Glycine max EF1BGAMMA4 EF1Bgamma class glutathione S-transferase

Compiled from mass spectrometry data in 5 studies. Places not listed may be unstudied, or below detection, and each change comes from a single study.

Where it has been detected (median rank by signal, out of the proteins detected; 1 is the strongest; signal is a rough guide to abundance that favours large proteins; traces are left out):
root: #490 of 5500 (1 study)
leaf: #860 of 7200 (1 study)
seed: #740 of 3500 (1 study)
alternative protein food: #1100 of 4300 (1 study)
radicle: #1100 of 3100 (1 study)